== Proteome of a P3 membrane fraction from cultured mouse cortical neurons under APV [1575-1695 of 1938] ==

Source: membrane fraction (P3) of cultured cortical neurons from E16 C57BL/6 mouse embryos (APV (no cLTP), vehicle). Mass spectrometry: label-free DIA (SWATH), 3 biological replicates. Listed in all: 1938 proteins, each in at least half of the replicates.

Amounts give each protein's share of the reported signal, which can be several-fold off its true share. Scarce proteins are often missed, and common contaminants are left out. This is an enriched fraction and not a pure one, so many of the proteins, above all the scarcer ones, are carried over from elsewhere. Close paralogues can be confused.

1575. Cops7a COP9 signalosome complex subunit 7a | 49 ppm, seen in 2 of 3, usual location: cytoplasm and nucleus
1576. Mylk3/Mylk4/Mylk2 Myosin light chain kinase 3 | 49 ppm, usual location: cytoplasm
1577. Hsbp1 Heat shock factor-binding protein 1 | 49 ppm, seen in 2 of 3, usual location: nucleus
1578. Ndufv2 NADH dehydrogenase [ubiquinone] flavoprotein 2, mitochondrial | 49 ppm, seen in 2 of 3, usual location: mitochondrion
1579. Gria3 Glutamate receptor 3 | 49 ppm, usual location: cell membrane and postsynaptic cell membrane
1580. Mcm7 DNA replication licensing factor MCM7 | 49 ppm, usual location: nucleus and chromosome
1581. Vps16 Vacuolar protein sorting-associated protein 16 homolog | 49 ppm, usual location: late endosome membrane and lysosome
1582. Itga3 Integrin alpha-3 | 49 ppm, usual location: cell membrane and cell projection
1583. Yipf4 Protein YIPF4 | 49 ppm, usual location: Golgi
1584. Nsfl1c NSFL1 cofactor p47 | 48 ppm, seen in 2 of 3, usual location: nucleus and Golgi
1585. Dennd10 DENN domain-containing protein 10 | 48 ppm, usual location: late endosome
1586. Galc Galactocerebrosidase | 48 ppm, seen in 2 of 3, usual location: lysosome
1587. Tnpo1/Tnpo2 Transportin-1 | 48 ppm, usual location: cytoplasm and nucleus
1588. Gfpt1 Glutamine--fructose-6-phosphate aminotransferase [isomerizing] 1 | 48 ppm
1589. Srgap2 SLIT-ROBO Rho GTPase-activating protein 2 | 48 ppm, usual location: cell membrane and cell projection
1590. Igbp1 Immunoglobulin-binding protein 1 | 48 ppm, seen in 2 of 3, usual location: cytoplasm
1591. Kpna4 Importin subunit alpha-3 | 48 ppm, usual location: cytoplasm and nucleus
1592. Elp6 Elongator complex protein 6 | 47 ppm, seen in 2 of 3, usual location: cytoplasm and nucleus
1593. Tprkb EKC/KEOPS complex subunit Tprkb | 47 ppm, usual location: cytoplasm and cytosol
1594. Hpcal4 Hippocalcin-like protein 4 | 47 ppm, seen in 2 of 3
1595. Fry Protein furry homolog | 47 ppm, usual location: cytoplasm and cytoskeleton
1596. Eftud2 116 kDa U5 small nuclear ribonucleoprotein component | 47 ppm, usual location: nucleus
1597. Gak Cyclin-G-associated kinase | 47 ppm, usual location: cytoplasm and perinuclear region
1598. Ndufs3 NADH dehydrogenase [ubiquinone] iron-sulfur protein 3, mitochondrial | 47 ppm, usual location: mitochondrion
1599. Lsamp Limbic system-associated membrane protein | 47 ppm, seen in 2 of 3, usual location: cell membrane
1600. Nsg2 Neuronal vesicle trafficking-associated protein 2 | 47 ppm, usual location: membrane and Golgi
1601. Arvcf Splicing regulator ARVCF | 47 ppm, usual location: cell junction and adherens junction
1602. Hdac2 Histone deacetylase 2 | 47 ppm, usual location: nucleus and cytoplasm
1603. Pacs2 Phosphofurin acidic cluster sorting protein 2 | 46 ppm, usual location: endoplasmic reticulum and mitochondrion
1604. Shroom4 Protein Shroom4 | 46 ppm, usual location: cytoplasm and cytoskeleton
1605. Gaa Lysosomal alpha-glucosidase | 46 ppm, usual location: lysosome
1606. Gtf2i General transcription factor II-I | 46 ppm, usual location: cytoplasm and nucleus
1607. Sez6l2 Seizure 6-like protein 2 | 46 ppm, seen in 2 of 3, usual location: cell membrane and endoplasmic reticulum
1608. Abr Active breakpoint cluster region-related protein | 46 ppm, usual location: cell projection and dendritic spine
1609. Xpo5 Exportin-5 | 46 ppm, seen in 2 of 3, usual location: nucleus and cytoplasm
1610. Ano10 Anoctamin-10 | 46 ppm, seen in 2 of 3, usual location: cell membrane
1611. Atg9a Autophagy-related protein 9A | 46 ppm, seen in 2 of 3, usual location: preautophagosomal structure membrane and cytoplasmic vesicle
1612. Rpp30 Ribonuclease P protein subunit p30 | 46 ppm, usual location: nucleus and nucleolus
1613. Hdhd2 Haloacid dehalogenase-like hydrolase domain-containing protein 2 | 46 ppm
1614. Anapc2 Anaphase-promoting complex subunit 2 | 46 ppm
1615. Srp54 Signal recognition particle subunit SRP54 | 45 ppm, usual location: nucleus and cytoplasm
1616. Pepd Xaa-Pro dipeptidase | 45 ppm, seen in 2 of 3
1617. Cpeb4/Cpeb3 Cytoplasmic polyadenylation element-binding protein 4 | 45 ppm, usual location: cytoplasm and cell projection
1618. Dhx36 ATP-dependent DNA/RNA helicase DHX36 | 45 ppm, usual location: nucleus and cytoplasm
1619. Exoc7 Exocyst complex component 7 | 45 ppm, usual location: cytoplasm and cytosol
1620. Rnpep Aminopeptidase B | 45 ppm, usual location: secreted
1621. Lpcat1 Lysophosphatidylcholine acyltransferase 1 | 45 ppm, usual location: endoplasmic reticulum and Golgi
1622. Ltn1 E3 ubiquitin-protein ligase listerin | 45 ppm, usual location: cytoplasm and cytosol
1623. Fkbp10 Peptidyl-prolyl cis-trans isomerase FKBP10 | 45 ppm, seen in 2 of 3, usual location: endoplasmic reticulum
1624. Asl Argininosuccinate lyase | 45 ppm
1625. Stt3b Dolichyl-diphosphooligosaccharide--protein glycosyltransferase subunit STT3B | 44 ppm, usual location: endoplasmic reticulum
1626. Gja1 Gap junction alpha-1 protein | 44 ppm, usual location: cell membrane and cell junction
1627. Cacnb3/Cacnb1 Voltage-dependent L-type calcium channel subunit beta-3 | 44 ppm, seen in 2 of 3, usual location: cytoplasm
1628. Gls Glutaminase kidney isoform, mitochondrial | 44 ppm, usual location: mitochondrion and cytoplasm
1629. Ralgapb Ral GTPase-activating protein subunit beta | 44 ppm, seen in 2 of 3
1630. Acot1/Acot2 Acyl-coenzyme A thioesterase 1 | 44 ppm, seen in 2 of 3, usual location: cytoplasm and cytosol
1631. Uap1l1/Uap1 UDP-N-acetylhexosamine pyrophosphorylase-like protein 1 | 44 ppm
1632. Hsd17b7 3-keto-steroid reductase/17-beta-hydroxysteroid dehydrogenase 7 | 44 ppm, usual location: endoplasmic reticulum
1633. Sarm1 NAD(+) hydrolase SARM1 | 44 ppm, usual location: cytoplasm and cell projection
1634. Folh1 Glutamate carboxypeptidase 2 | 44 ppm, seen in 2 of 3, usual location: cell membrane
1635. Cog2 Conserved oligomeric Golgi complex subunit 2 | 44 ppm, usual location: Golgi
1636. Uqcrq Cytochrome b-c1 complex subunit 8 | 44 ppm, seen in 2 of 3, usual location: mitochondrion
1637. Mtch2 Mitochondrial carrier homolog 2 | 44 ppm, usual location: mitochondrion
1638. Fyn Tyrosine-protein kinase Fyn | 44 ppm, seen in 2 of 3, usual location: cytoplasm and nucleus
1639. Eif1 Eukaryotic translation initiation factor 1 | 43 ppm, usual location: cytoplasm
1640. Mapk8 Mitogen-activated protein kinase 8 | 43 ppm, usual location: cytoplasm and nucleus
1641. Pcdh1 Protocadherin 1 | 43 ppm, seen in 2 of 3
1642. Vamp4 Vesicle-associated membrane protein 4 | 43 ppm, usual location: Golgi
1643. Cluh Clustered mitochondria protein homolog | 43 ppm, usual location: cytoplasm and cytoplasmic granule
1644. Slc4a10 Sodium-driven chloride bicarbonate exchanger | 43 ppm, usual location: basolateral cell membrane and apical cell membrane
1645. Mvb12b Multivesicular body subunit 12B | 43 ppm, seen in 2 of 3, usual location: endosome and late endosome membrane
1646. Skp1 S-phase kinase-associated protein 1 | 43 ppm, seen in 2 of 3
1647. Gldc Glycine dehydrogenase (decarboxylating), mitochondrial | 43 ppm, seen in 2 of 3, usual location: mitochondrion
1648. Rbfox3/Rbfox2/Rbfox1 RNA binding protein fox-1 homolog 3 | 43 ppm, seen in 2 of 3, usual location: nucleus and cytoplasm
1649. Gnl1 Guanine nucleotide-binding protein-like 1 | 43 ppm
1650. Ndufa10 NADH dehydrogenase [ubiquinone] 1 alpha subcomplex subunit 10, mitochondrial | 43 ppm, usual location: mitochondrion
1651. Pals2/Mpp2 Protein PALS2 | 43 ppm, usual location: membrane
1652. Rabac1 Prenylated Rab acceptor protein 1 | 42 ppm, seen in 2 of 3, usual location: cell membrane and cytoplasm
1653. Atl2 Atlastin-2 | 42 ppm, usual location: endoplasmic reticulum
1654. Sf3a3 Splicing factor 3A subunit 3 | 42 ppm, usual location: nucleus
1655. Rab5b Ras-related protein Rab-5B | 42 ppm, usual location: cell membrane and early endosome membrane
1656. Pik3r4 Phosphoinositide 3-kinase regulatory subunit 4 | 42 ppm, seen in 2 of 3, usual location: late endosome and cytoplasmic vesicle
1657. Prkce Protein kinase C epsilon type | 42 ppm, seen in 2 of 3, usual location: cytoplasm and cytoskeleton
1658. Atg3 Ubiquitin-like-conjugating enzyme ATG3 | 42 ppm, usual location: cytoplasm
1659. Scpep1 Retinoid-inducible serine carboxypeptidase | 42 ppm, usual location: secreted
1660. Get4 Golgi to ER traffic protein 4 homolog | 42 ppm, seen in 2 of 3, usual location: cytoplasm and cytosol
1661. Scai Protein SCAI | 42 ppm, usual location: membrane and nucleus
1662. Sephs1 Selenide, water dikinase 1 | 42 ppm, usual location: cell membrane and nucleus
1663. Zzef1 Zinc finger ZZ-type and EF-hand domain-containing protein 1 | 41 ppm
1664. Ptprs Receptor-type tyrosine-protein phosphatase S | 41 ppm, usual location: cell membrane and cell projection
1665. Zc3h15 Zinc finger CCCH domain-containing protein 15 | 41 ppm, usual location: cytoplasm and nucleus
1666. Rpp38 Ribonuclease P protein subunit p38 | 41 ppm, seen in 2 of 3, usual location: nucleus and nucleolus
1667. Nrbp1 Nuclear receptor-binding protein | 41 ppm, usual location: cytoplasm and cell cortex
1668. Kcnab2 Voltage-gated potassium channel subunit beta-2 | 41 ppm, seen in 2 of 3, usual location: cytoplasm and membrane
1669. Sel1l Protein sel-1 homolog 1 | 41 ppm, usual location: endoplasmic reticulum
1670. Hspa13 Heat shock 70 kDa protein 13 | 41 ppm, seen in 2 of 3, usual location: microsome and endoplasmic reticulum
1671. Pitpnb Phosphatidylinositol transfer protein beta isoform | 41 ppm, usual location: Golgi and endoplasmic reticulum
1672. Osbpl2 Oxysterol-binding protein-related protein 2 | 41 ppm, seen in 2 of 3, usual location: cytoplasm and cytosol
1673. Cltb Clathrin light chain B | 41 ppm, seen in 2 of 3, usual location: cytoplasmic vesicle membrane and membrane
1674. Dgkg Diacylglycerol kinase gamma | 40 ppm, seen in 2 of 3, usual location: membrane and cytoplasm
1675. Chl1 Neural cell adhesion molecule L1-like protein | 40 ppm, seen in 2 of 3, usual location: cell membrane and secreted
1676. Arfgef1 Brefeldin A-inhibited guanine nucleotide-exchange protein 1 | 40 ppm, usual location: cytoplasm and perinuclear region
1677. Ptpn11 Tyrosine-protein phosphatase non-receptor type 11 | 40 ppm, usual location: cytoplasm
1678. Pde1b Dual specificity calcium/calmodulin-dependent 3',5'-cyclic nucleotide phosphodiesterase 1B | 40 ppm, usual location: cytoplasm and cytosol
1679. Hpcal1 Hippocalcin-like protein 1 | 40 ppm, seen in 2 of 3, usual location: membrane
1680. Pdia4 Protein disulfide-isomerase A4 | 40 ppm, usual location: endoplasmic reticulum and melanosome
1681. Srp68 Signal recognition particle subunit SRP68 | 39 ppm, usual location: cytoplasm and nucleus
1682. Decr1 2,4-dienoyl-CoA reductase [(3E)-enoyl-CoA-producing], mitochondrial | 39 ppm, usual location: mitochondrion
1683. Bzw1 eIF5-mimic protein 2 | 39 ppm
1684. Reep2 Receptor expression-enhancing protein 2 | 39 ppm, usual location: membrane
1685. Agrn Agrin | 39 ppm, usual location: synapse and cell membrane
1686. Sh3bgrl Adapter Sh3bgrl | 39 ppm, usual location: cytoplasm and cytosol
1687. Ppfia2 Liprin-alpha-2 | 39 ppm, seen in 2 of 3, usual location: cytoplasm and cell surface
1688. Clip3 CAP-Gly domain-containing linker protein 3 | 39 ppm, seen in 2 of 3, usual location: cell membrane and cytoplasm
1689. Uqcrfs1 Cytochrome b-c1 complex subunit Rieske, mitochondrial | 39 ppm, usual location: mitochondrion
1690. Lss Lanosterol synthase | 39 ppm, usual location: endoplasmic reticulum
1691. Arhgap30/Arhgap33/Arhgap32 Rho GTPase-activating protein 30 | 38 ppm, seen in 2 of 3, usual location: cytoplasmic vesicle
1692. Cnp 2',3'-cyclic-nucleotide 3'-phosphodiesterase | 38 ppm, usual location: membrane and melanosome
1693. Ddx46 Probable ATP-dependent RNA helicase DDX46 | 38 ppm, usual location: nucleus and cajal body
1694. Api5 Apoptosis inhibitor 5 | 38 ppm, usual location: nucleus and cytoplasm
1695. Dcc Netrin receptor DCC | 38 ppm, seen in 2 of 3, usual location: membrane